## rplI (Large ribosomal subunit protein bL9), Zymomonas mobilis

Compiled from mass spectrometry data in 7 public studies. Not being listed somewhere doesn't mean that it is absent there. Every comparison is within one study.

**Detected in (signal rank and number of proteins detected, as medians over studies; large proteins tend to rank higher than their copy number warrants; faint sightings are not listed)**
- cultured cells  no. 37 of 1500 (7 studies, 21 to 44)

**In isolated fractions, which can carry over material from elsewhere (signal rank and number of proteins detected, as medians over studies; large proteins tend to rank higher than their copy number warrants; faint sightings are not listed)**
- cultured cells, culture medium  no. 44 of 1200 (1 study)

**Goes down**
- extracellular fraction (culture supernatant) of Zymomonas mobilis ZM4 expressing Caulobacter crescentus glycosyl hydrolase GH3; cellobiose-adapted growth vs glucose growth: 2.2× (n=3)
- Zymomonas mobilis ZM4 cells grown in rich medium with glucose; aerobic vs anaerobic growth, rich medium, stationary phase: 1.5× (n=3)